LOC110566978 Germin-like protein, Zea mays

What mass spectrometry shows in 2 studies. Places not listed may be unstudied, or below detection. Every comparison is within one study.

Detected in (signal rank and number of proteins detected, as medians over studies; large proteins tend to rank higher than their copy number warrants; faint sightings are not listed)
- leaf: rank 570 of 1200 (1 study)
- root: rank 930 of 1600 (2 studies, 350 to 1500)

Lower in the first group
- low nitrogen (10% N) vs high nitrogen (100% N), in leaves of popcorn inbred line P2 (high nitrogen use efficiency) at V6 stage: quantified only in P2 high N (n=3)
- low nitrogen (10% N) vs high nitrogen (100% N), in roots of popcorn inbred line P2 (high nitrogen use efficiency) at V6 stage: quantified only in P2 high N (n=3)